Title: VIT_03s0038g00670, Fructose-bisphosphate aldolase, Vitis vinifera [A5BDH7]

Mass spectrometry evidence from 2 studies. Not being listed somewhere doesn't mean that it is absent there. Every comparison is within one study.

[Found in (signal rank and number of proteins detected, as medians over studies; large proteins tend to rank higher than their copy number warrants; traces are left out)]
• leaf (Vitis vinifera with Grapevine red blotch virus)  no. 8 of 3000 (1 study)
• leaf  no. 8 of 2900 (1 study)
• young leaf  no. 12 of 2400 (1 study)
• young leaf (Vitis vinifera with Grapevine red blotch virus)  no. 13 of 2400 (1 study)
• leaf petiole (Vitis vinifera with Grapevine red blotch virus)  no. 92 of 4000 (1 study)
• leaf petiole  no. 110 of 3900 (1 study)
• berry mesocarp  no. 440 of 1400 (1 study)

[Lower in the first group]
• veraison vs pre-veraison, in berry mesocarp of Niagara Rosada grapevine: 2.7x (n=3)
• post-veraison vs pre-veraison, in berry mesocarp of Niagara Rosada grapevine: 14x (n=3)
• post-veraison vs veraison, in berry mesocarp of Niagara Rosada grapevine: 4.5x (n=3)